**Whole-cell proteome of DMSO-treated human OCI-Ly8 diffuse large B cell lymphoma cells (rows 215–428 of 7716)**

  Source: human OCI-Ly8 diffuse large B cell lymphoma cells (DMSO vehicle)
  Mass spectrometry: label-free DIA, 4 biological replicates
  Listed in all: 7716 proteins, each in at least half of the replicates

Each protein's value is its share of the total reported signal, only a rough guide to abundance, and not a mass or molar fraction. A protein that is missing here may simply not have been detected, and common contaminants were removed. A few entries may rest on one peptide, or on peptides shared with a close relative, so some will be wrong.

rank,gene,protein,abundance (%)
215,C9orf78,Splicing factor C9orf78,0.079
216,PRPF19,Pre-mRNA-processing factor 19,0.078
217,RBBP7,Histone-binding protein RBBP7,0.078
218,RACK1,Small ribosomal subunit protein RACK1,0.077
219,RPL24,Large ribosomal subunit protein eL24,0.077
220,ANXA5,Annexin A5,0.077
221,ACLY,ATP-citrate synthase,0.077
222,PRDX3,"Thioredoxin-dependent peroxide reductase, mitochondrial",0.077
223,ACTN4,Alpha-actinin-4,0.076
224,HNRNPF,Heterogeneous nuclear ribonucleoprotein F,0.075
225,KHDRBS1,"KH domain-containing, RNA-binding, signal transduction-associated protein 1",0.075
226,SRSF3,Serine/arginine-rich splicing factor 3,0.075
227,FBL,rRNA 2'-O-methyltransferase fibrillarin,0.074
228,CDC37,Hsp90 co-chaperone Cdc37,0.074
229,SRSF6,Serine/arginine-rich splicing factor 6,0.074
230,CCT5,T-complex protein 1 subunit epsilon,0.074
231,ILF3,Interleukin enhancer-binding factor 3,0.073
232,MSN,Moesin,0.073
233,DDX39A,ATP-dependent RNA helicase DDX39A,0.072
234,NASP,Nuclear autoantigenic sperm protein,0.072
235,HLA-A,"HLA class I histocompatibility antigen, A alpha chain",0.072
236,BZW2,eIF5-mimic protein 1,0.072
237,YWHAQ,14-3-3 protein theta,0.072
238,SNRPB2,U2 small nuclear ribonucleoprotein B'',0.071
239,RPL36,Large ribosomal subunit protein eL36,0.07
240,EIF4H,Eukaryotic translation initiation factor 4H,0.07
241,SNRPD1,Small nuclear ribonucleoprotein Sm D1,0.069
242,CCT3,T-complex protein 1 subunit gamma,0.069
243,RPL23A,Large ribosomal subunit protein uL23,0.068
244,DHX9,ATP-dependent RNA helicase A,0.068
245,TMEM109,Voltage-gated monoatomic cation channel TMEM109,0.067
246,CYRIB,CYFIP-related Rac1 interactor B,0.066
247,PSMB1,Proteasome subunit beta type-1,0.066
248,MATR3,Matrin-3,0.066
249,PPIF,"Peptidyl-prolyl cis-trans isomerase F, mitochondrial",0.066
250,PCBP1,Poly(rC)-binding protein 1,0.066
251,GOT2,"Aspartate aminotransferase, mitochondrial",0.066
252,SP100,Nuclear autoantigen Sp-100,0.066
253,WASHC4,WASH complex subunit 4,0.065
254,PRKCSH,Glucosidase 2 subunit beta,0.065
255,RHOA,Transforming protein RhoA,0.065
256,NDE1,Nuclear distribution protein nudE homolog 1,0.064
257,MYH9,Myosin-9,0.064
258,GOLGA3,Golgin subfamily A member 3,0.064
259,MCM7,DNA replication licensing factor MCM7,0.064
260,HLA-C,"HLA class I histocompatibility antigen, C alpha chain",0.064
261,SUPT16H,FACT complex subunit SPT16,0.064
262,SUMO3,Small ubiquitin-related modifier 3,0.063
263,RPL26,Large ribosomal subunit protein uL24,0.063
264,UBA1,Ubiquitin-like modifier-activating enzyme 1,0.063
265,VDAC2,Non-selective voltage-gated ion channel VDAC2,0.062
266,CACYBP,Calcyclin-binding protein,0.062
267,PHGDH,D-3-phosphoglycerate dehydrogenase,0.061
268,FH,"Fumarate hydratase, mitochondrial",0.06
269,SEPTIN7,Septin-7,0.06
270,ETFB,Electron transfer flavoprotein subunit beta,0.06
271,IDH2,"Isocitrate dehydrogenase [NADP], mitochondrial",0.06
272,UBE2N,Ubiquitin-conjugating enzyme E2 N,0.06
273,HMGN1,Non-histone chromosomal protein HMG-14,0.06
274,HSPA1A/HSPA1B,Heat shock 70 kDa protein 1A,0.06
275,PARP1,Poly [ADP-ribose] polymerase 1,0.06
276,ARHGDIA,Rho GDP-dissociation inhibitor 1,0.06
277,ARF3,ADP-ribosylation factor 3,0.06
278,PARK7,Parkinson disease protein 7,0.059
279,CBX3,Chromobox protein homolog 3,0.059
280,P4HB,Protein disulfide-isomerase,0.059
281,FKBP1A,Peptidyl-prolyl cis-trans isomerase FKBP1A,0.059
282,TCERG1,Transcription elongation regulator 1,0.059
283,TUBB4B,Tubulin beta-4B chain,0.059
284,SNRPD3,Small nuclear ribonucleoprotein Sm D3,0.059
285,PSMA6,Proteasome subunit alpha type-6,0.059
286,VCP,Transitional endoplasmic reticulum ATPase,0.059
287,EBP,"3-beta-hydroxysteroid-Delta(8),Delta(7)-isomerase",0.059
288,H2AC6,Histone H2A type 1-C,0.058
289,RPS27,Small ribosomal subunit protein eS27,0.058
290,GMFB,Glia maturation factor beta,0.058
291,PHB1,Prohibitin 1,0.058
292,SND1,Staphylococcal nuclease domain-containing protein 1,0.058
293,RAB1B,Ras-related protein Rab-1B,0.058
294,RAP1A,Ras-related protein Rap-1A,0.057
295,MYL6,Myosin light polypeptide 6,0.057
296,FAU,Ubiquitin-like FUBI-ribosomal protein eS30 fusion protein,0.057
297,SEPTIN9,Septin-9,0.057
298,DDX21,Nucleolar RNA helicase 2,0.057
299,MCM5,DNA replication licensing factor MCM5,0.057
300,MTHFD1,"C-1-tetrahydrofolate synthase, cytoplasmic",0.057
301,ACTR2,Actin-related protein 2,0.056
302,XAB2,Pre-mRNA-splicing factor SYF1,0.056
303,ATP5PO,"ATP synthase peripheral stalk subunit OSCP, mitochondrial",0.056
304,BPNT1,"3'(2'),5'-bisphosphate nucleotidase 1",0.056
305,ATP5PB,"ATP synthase peripheral stalk subunit b, mitochondrial",0.056
306,CD74,HLA class II histocompatibility antigen gamma chain,0.056
307,AKR1B1,Aldo-keto reductase family 1 member B1,0.055
308,RPL39/RPL39P5,Large ribosomal subunit protein eL39,0.055
309,SRP14,Signal recognition particle 14 kDa protein,0.055
310,YBX3,Y-box-binding protein 3,0.055
311,FASN,Fatty acid synthase,0.054
312,PDLIM1,PDZ and LIM domain protein 1,0.054
313,COX6C,Cytochrome c oxidase subunit 6C,0.054
314,RBM14,RNA-binding protein 14,0.054
315,EIF3F,Eukaryotic translation initiation factor 3 subunit F,0.054
316,MT-CO2,Cytochrome c oxidase subunit 2,0.054
317,SNX3,Sorting nexin-3,0.054
318,PABPC1,Polyadenylate-binding protein 1,0.053
319,ARPC5,Actin-related protein 2/3 complex subunit 5,0.053
320,RPL36A,Large ribosomal subunit protein eL42,0.053
321,ELAVL1,ELAV-like protein 1,0.053
322,TPM3,Tropomyosin alpha-3 chain,0.053
323,DIDO1,Death-inducer obliterator 1,0.053
324,LRPPRC,"Leucine-rich PPR motif-containing protein, mitochondrial",0.053
325,SRSF7,Serine/arginine-rich splicing factor 7,0.052
326,PSMA5,Proteasome subunit alpha type-5,0.052
327,DBN1,Drebrin,0.052
328,G3BP1,Ras GTPase-activating protein-binding protein 1,0.052
329,ARF5,ADP-ribosylation factor 5,0.052
330,PSMA3,Proteasome subunit alpha type-3,0.052
331,PSMA2,Proteasome subunit alpha type-2,0.051
332,PABPC4,Polyadenylate-binding protein 4,0.051
333,SAP18,Histone deacetylase complex subunit SAP18,0.051
334,PSAT1,Phosphoserine aminotransferase,0.051
335,PSMA4,Proteasome subunit alpha type-4,0.05
336,EPB41L2,Band 4.1-like protein 2,0.05
337,ATIC,Bifunctional purine biosynthesis protein ATIC,0.05
338,RPS15,Small ribosomal subunit protein uS19,0.05
339,NUDC,Nuclear migration protein nudC,0.05
340,GANAB,Neutral alpha-glucosidase AB,0.05
341,GARS1,Glycine--tRNA ligase,0.05
342,PDIA4,Protein disulfide-isomerase A4,0.05
343,CLTC,Clathrin heavy chain 1,0.05
344,PDIA6,Protein disulfide-isomerase A6,0.05
345,CHCHD3,MICOS complex subunit MIC19,0.05
346,YWHAH,14-3-3 protein eta,0.049
347,UBE2L3,Ubiquitin-conjugating enzyme E2 L3,0.049
348,MZB1,Marginal zone B- and B1-cell-specific protein,0.049
349,ARCN1,Coatomer subunit delta,0.048
350,CAP1,Adenylyl cyclase-associated protein 1,0.048
351,ITGB2,Integrin beta-2,0.048
352,MCM4,DNA replication licensing factor MCM4,0.048
353,ALYREF,THO complex subunit 4,0.048
354,TRIM28,Transcription intermediary factor 1-beta,0.048
355,RSL1D1,Ribosomal L1 domain-containing protein 1,0.048
356,RPS24,Small ribosomal subunit protein eS24,0.048
357,EIF3B,Eukaryotic translation initiation factor 3 subunit B,0.048
358,SBDS,Ribosome maturation protein SBDS,0.048
359,ATP5F1D,"ATP synthase F(1) complex subunit delta, mitochondrial",0.047
360,PRPF8,Pre-mRNA-processing-splicing factor 8,0.047
361,RPL32,Large ribosomal subunit protein eL32,0.047
362,RPS28,Small ribosomal subunit protein eS28,0.047
363,NAP1L1,Nucleosome assembly protein 1-like 1,0.047
364,EIF3I,Eukaryotic translation initiation factor 3 subunit I,0.046
365,CLIC1,Chloride intracellular channel protein 1,0.046
366,WDR1,WD repeat-containing protein 1,0.046
367,SRSF1,Serine/arginine-rich splicing factor 1,0.046
368,TMPO,"Lamina-associated polypeptide 2, isoforms beta/gamma",0.046
369,ABCE1,ATP-binding cassette sub-family E member 1,0.046
370,PSMD2,26S proteasome non-ATPase regulatory subunit 2,0.046
371,RCSD1,CapZ-interacting protein,0.046
372,ATP5F1C,"ATP synthase F(1) complex subunit gamma, mitochondrial",0.045
373,PTGES3,Prostaglandin E synthase 3,0.045
374,FABP5,Fatty acid-binding protein 5,0.045
375,RBM8A,RNA-binding protein 8A,0.045
376,HLA-DRA,"HLA class II histocompatibility antigen, DR alpha chain",0.045
377,PRMT1,Protein arginine N-methyltransferase 1,0.045
378,CNDP2,Cytosolic non-specific dipeptidase,0.045
379,HARS1,"Histidine--tRNA ligase, cytoplasmic",0.044
380,ISG15,Ubiquitin-like protein ISG15,0.044
381,THRAP3,Thyroid hormone receptor-associated protein 3,0.044
382,MCM2,DNA replication licensing factor MCM2,0.044
383,RPS21,Small ribosomal subunit protein eS21,0.044
384,EIF3L,Eukaryotic translation initiation factor 3 subunit L,0.044
385,DNAJA1,DnaJ homolog subfamily A member 1,0.044
386,FKBP3,Peptidyl-prolyl cis-trans isomerase FKBP3,0.044
387,PSME2,Proteasome activator complex subunit 2,0.044
388,MTHFD1L,"Monofunctional C1-tetrahydrofolate synthase, mitochondrial",0.044
389,H2BC26,Histone H2B type 3-B,0.044
390,RUVBL2,RuvB-like 2,0.043
391,ILF2,Interleukin enhancer-binding factor 2,0.043
392,UQCRC1,"Cytochrome b-c1 complex subunit 1, mitochondrial",0.043
393,SMAP,Small acidic protein,0.043
394,SLC3A2,Amino acid transporter heavy chain SLC3A2,0.043
395,MAT2A,S-adenosylmethionine synthase isoform type-2,0.043
396,CDC5L,Cell division cycle 5-like protein,0.043
397,XRCC5,X-ray repair cross-complementing protein 5,0.043
398,HSPA6,Heat shock 70 kDa protein 6,0.042
399,PSMC1,26S proteasome regulatory subunit 4,0.042
400,PSMA7,Proteasome subunit alpha type-7,0.042
401,ACAT2,"Acetyl-CoA acetyltransferase, cytosolic",0.042
402,AIFM1,"Apoptosis-inducing factor 1, mitochondrial",0.042
403,EIF2S3,Eukaryotic translation initiation factor 2 subunit 3,0.042
404,LMNB2,Lamin-B2,0.042
405,RAB33B,Ras-related protein Rab-33B,0.042
406,RPL9,Large ribosomal subunit protein uL6,0.042
407,CNN2,Calponin-2,0.042
408,MVD,Diphosphomevalonate decarboxylase,0.041
409,RAC2,Ras-related C3 botulinum toxin substrate 2,0.041
410,U2AF2,Splicing factor U2AF 65 kDa subunit,0.041
411,RPL37A,Large ribosomal subunit protein eL43,0.041
412,AASDHPPT,L-aminoadipate-semialdehyde dehydrogenase-phosphopantetheinyl transferase,0.041
413,IMPDH2,Inosine-5'-monophosphate dehydrogenase 2,0.041
414,PPP1CA,Serine/threonine-protein phosphatase PP1-alpha catalytic subunit,0.041
415,GSTO1,Glutathione S-transferase omega-1,0.041
416,PPP2CA,Serine/threonine-protein phosphatase 2A catalytic subunit alpha isoform,0.04
417,GART,Trifunctional purine biosynthetic protein adenosine-3,0.04
418,RAB1A,Ras-related protein Rab-1A,0.04
419,PPA2,"Inorganic pyrophosphatase 2, mitochondrial",0.04
420,LAMP1,Lysosome-associated membrane glycoprotein 1,0.04
421,RPN1,Dolichyl-diphosphooligosaccharide--protein glycosyltransferase subunit 1,0.04
422,DDX3X,ATP-dependent RNA helicase DDX3X,0.04
423,POLD1,DNA polymerase delta catalytic subunit,0.04
424,ATP5MG,"ATP synthase F(0) complex subunit g, mitochondrial",0.04
425,EPRS1,Bifunctional glutamate/proline--tRNA ligase,0.04
426,ATP5MC2,"ATP synthase F(0) complex subunit C2, mitochondrial",0.039
427,GSPT1,Eukaryotic peptide chain release factor GTP-binding subunit ERF3A,0.039
428,SFXN1,Sideroflexin-1,0.039